tsf, Elongation factor Ts in Staphylococcus aureus

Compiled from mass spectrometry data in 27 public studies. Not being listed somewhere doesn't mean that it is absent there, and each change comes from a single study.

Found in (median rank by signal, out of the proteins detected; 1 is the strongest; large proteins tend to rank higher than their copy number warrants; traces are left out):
  cultured cells: #25 of 1300 (22 studies, middle half 12 to 49)

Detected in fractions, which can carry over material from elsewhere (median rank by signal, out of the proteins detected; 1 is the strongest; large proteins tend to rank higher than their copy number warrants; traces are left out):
  cultured cells, cytoplasm: #18 of 730 (1 study)
  cultured cells, culture medium: #47 of 590 (3 studies, 39 to 110)
  cultured cells, insoluble fraction: #71 of 600 (1 study)
  cultured cells, cell surface: #75 of 560 (3 studies, 18 to 150)

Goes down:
  ciprofloxacin-resistant Staphylococcus aureus (strain NCTC 8325 background) | A549 cell infection environment vs TSB medium | 1.7-fold (n=3)
  Staphylococcus aureus JE2 (MRSA) cultures grown on agar | growth on bovine serum vs growth on BHI | 2.3-fold (n=5)
  Staphylococcus aureus JE2 (MRSA) cultures grown on agar | growth in milk vs growth on BHI | 11-fold (n=5)
  Staphylococcus aureus JE2 (MRSA) cultures grown on agar | growth in milk vs growth on bovine serum | 4.4-fold (n=5)

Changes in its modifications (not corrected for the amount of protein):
  T173 phosphorylation (Q2FZ23): Staphylococcus aureus NCTC 8325 cells | acidic pH 5.5 vs pH 7.4, wild type | 1.6-fold higher (n=4)